ekl-4, DNA methyltransferase 1-associated protein 1, Caenorhabditis elegans [A8XQE0]

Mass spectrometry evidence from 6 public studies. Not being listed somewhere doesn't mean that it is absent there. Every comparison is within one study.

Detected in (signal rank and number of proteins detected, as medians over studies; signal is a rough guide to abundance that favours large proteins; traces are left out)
- whole organism | no. 3400 of 5200 (2 studies, 3400 to 3500)
- young adult | no. 3800 of 5400 (1 study)
- whole animal | no. 4000 of 6000 (1 study)

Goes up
- whole Caenorhabditis elegans worms | ufd-3 mutant vs wild type | 1.8x (n=3)
- insoluble fraction of lysate from non-synchronized hsp-17 deletion Caenorhabditis elegans heated at 37 °C | added Hsp16.2 vs no added chaperone | quantified only in plus Hsp16.2 (n=4)

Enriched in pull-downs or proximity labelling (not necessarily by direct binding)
- streptavidin pull-downs of biotinylated proteins from whole Caenorhabditis elegans animals | DAF-16::TurboID pull-down in daf-2(e1370) vs control line pull-down | quantified only in DAF-16 daf-2 (n=3)